F24M12.40, soluble epoxide hydrolase in Arabidopsis thaliana

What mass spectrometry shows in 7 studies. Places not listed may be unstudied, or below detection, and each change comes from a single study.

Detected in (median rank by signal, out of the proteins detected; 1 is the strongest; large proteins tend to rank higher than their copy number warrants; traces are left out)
whole plant | #5400 of 10000 (1 study)
seed | #4800 of 7800 (1 study)

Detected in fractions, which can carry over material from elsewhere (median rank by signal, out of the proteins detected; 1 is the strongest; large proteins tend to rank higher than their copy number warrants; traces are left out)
cell suspension culture, soluble fraction | #760 of 6000 (1 study)

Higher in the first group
iron deficiency vs control — rosette leaves of hydroponically grown Arabidopsis thaliana Col-0 plants — 1.6× (n=4)
simultaneous copper and iron deficiency vs control — rosette leaves of hydroponically grown Arabidopsis thaliana Col-0 plants — 1.6× (n=4)
Cvi-0 vs Col-0, imbibed seeds, monosomal fraction — seeds of Arabidopsis thaliana accession Cvi-0 vs seeds of Arabidopsis thaliana accession Col-0 — 2.9× (n=3)
var1-1 mutant vs wild type, under cold stress at 12 °C — whole Arabidopsis thaliana plants — 5.6× (n=3)

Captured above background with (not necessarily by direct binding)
FLAG-tagged wild-type HSP70-1 pull-down vs untagged control — anti-FLAG pull-downs from roots of Arabidopsis thaliana fei1fei2 seedlings — 2.3× (n=6)